I79_025852, Squalene monooxygenase in Cricetulus griseus

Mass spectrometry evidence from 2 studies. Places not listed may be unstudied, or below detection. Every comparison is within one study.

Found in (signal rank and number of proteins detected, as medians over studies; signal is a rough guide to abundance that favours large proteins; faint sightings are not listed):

CHO-K1 cells: no. 2200 of 5500 (1 study)
CHO-K1GS cells: no. 2400 of 4700 (1 study)

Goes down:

stationary phase (168 h) vs exponential growth phase (96 h), in non-antibody-producing CHO-K1GS cells grown in shake-flask culture: 2.9-fold (n=4)